GRF1, 14-3-3-like protein GF14-6, Zea mays

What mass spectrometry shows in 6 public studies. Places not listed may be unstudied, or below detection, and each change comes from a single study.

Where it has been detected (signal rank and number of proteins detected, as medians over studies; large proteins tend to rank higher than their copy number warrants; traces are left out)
- leaf  rank 54 of 1500 (1 study)
- root (Zea mays with Herbaspirillum seropedicae)  rank 85 of 1000 (1 study)
- root  rank 130 of 1000 (3 studies, 98 to 210)
- embryo  rank 240 of 1700 (1 study)
- callus  rank 520 of 1400 (1 study)

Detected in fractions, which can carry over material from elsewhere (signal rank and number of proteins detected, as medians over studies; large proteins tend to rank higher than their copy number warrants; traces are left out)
- root, soluble fraction  rank 120 of 1100 (1 study)

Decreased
- callus induced from immature embryo (one month) vs immature embryo [callus induced in culture from immature zygotic embryos of maize Tuxpeño VS-535 vs immature zygotic embryos of maize Tuxpeño VS-535]: 1.8-fold (n=3)
- callus induced from mature embryo (one month) vs mature embryo [callus induced in culture from mature zygotic embryos of maize Tuxpeño VS-535 vs mature zygotic embryos of maize Tuxpeño VS-535]: 3.8-fold (n=3)
- PEG osmotic stress vs control in sensitive line [leaves of popcorn maize seedlings of the osmotic-sensitive inbred line 1877-3]: 1.5-fold (n=3)